== CHLRE_05g246800v5 (GUN4-like domain-containing protein) in Chlamydomonas reinhardtii ==

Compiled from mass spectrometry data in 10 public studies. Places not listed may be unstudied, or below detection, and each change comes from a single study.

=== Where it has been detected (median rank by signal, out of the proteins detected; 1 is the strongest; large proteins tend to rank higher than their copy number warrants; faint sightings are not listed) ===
• cultured cells — #820 of 2600 (9 studies, middle half 780 to 1100)

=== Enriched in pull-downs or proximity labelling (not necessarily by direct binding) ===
• anti-HA pull-downs of plastid ribosomes (uL5c-HA) from Chlamydomonas reinhardtii CC-1690 cells vs anti-HA pull-downs from Chlamydomonas reinhardtii CC-1690 cells without HA-tagged protein | uL5c-HA pull-down vs untagged control, both after 15 min at 40 °C | 5.5-fold (n=3)
• anti-HA pull-downs of plastid ribosomes (uL5c-HA) from Chlamydomonas reinhardtii CC-1690 cells vs anti-HA pull-downs from Chlamydomonas reinhardtii CC-1690 cells without HA-tagged protein | uL5c-HA pull-down vs untagged control, both after 180 min at 40 °C | 26-fold (n=3)